**Rhodotorula toruloides RHTO_02176 – 40S ribosomal protein s15 [M7XB76]**

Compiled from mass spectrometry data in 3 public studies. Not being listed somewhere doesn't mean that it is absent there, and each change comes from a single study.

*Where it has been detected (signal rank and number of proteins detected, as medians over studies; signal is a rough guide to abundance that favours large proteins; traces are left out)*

* cultured cells — #99 of 2800 (3 studies, 31 to 250)

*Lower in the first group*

* xylose vs glucose as sole carbon source — Rhodotorula toruloides CBS 14 cells grown in batch bioreactor cultures under nitrogen limitation — 1.9× (n=3)
* adapted strain with 20 mmol/L H2O2 (171 h) vs parental strain without H2O2 (168 h), both in late stationary phase — Rhodotorula toruloides cells grown on xylose in batch bioreactors — 1.7× (n=3)
* xylose vs glucose as carbon source, exponential phase — Rhodotorula toruloides CCT 7815 cells grown in batch bioreactors in chemically defined mineral medium — 2.5× (n=2)